Sus scrofa ARID1A – AT-rich interaction domain 1A

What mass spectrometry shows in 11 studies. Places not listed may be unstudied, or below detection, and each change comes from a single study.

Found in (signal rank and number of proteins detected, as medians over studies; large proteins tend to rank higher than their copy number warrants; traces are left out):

anterior pituitary cells — rank 1900 of 6400 (1 study)
granulosa cells — rank 1600 of 3700 (2 studies, 1000 to 2300)
distal colon — rank 1700 of 3200 (1 study)
jejunum — rank 2000 of 3500 (1 study)
endometrium — rank 2500 of 5100 (1 study)
pancreas — rank 3000 of 6500 (2 studies, 2500 to 3400)
pancreatic ductal organoids — rank 3400 of 8300 (1 study)
liver — rank 3300 of 5600 (1 study)
lung — rank 3800 of 6100 (1 study)
pituitary gland — rank 4300 of 6400 (1 study)